Title: Gallus gallus CCDC77 (Uncharacterized protein)

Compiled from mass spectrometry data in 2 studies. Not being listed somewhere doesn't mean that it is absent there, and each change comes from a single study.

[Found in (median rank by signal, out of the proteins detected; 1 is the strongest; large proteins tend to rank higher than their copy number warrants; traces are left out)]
- chondrogenic micromass culture | #3500 of 5900 (1 study)

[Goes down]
- chondrogenic micromass cultures from chicken embryonic limb bud chondroprogenitor cells | day 6 vs day 1 of chondrogenic culture | 1.6-fold (n=3)

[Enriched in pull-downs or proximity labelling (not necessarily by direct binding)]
- pull-downs of centriolar satellites from sucrose gradient fractions of chicken DT40 cells expressing PCM1-GFP | anti-GFP pull-down of PCM1-GFP vs IgG control pull-down | 2600-fold (n=5)
- pull-downs of centriolar satellites from sucrose gradient fractions of chicken STIL knockout DT40 cells expressing PCM1-GFP | anti-GFP pull-down of PCM1-GFP vs IgG control pull-down, in STIL knockout cells | 610-fold (n=4)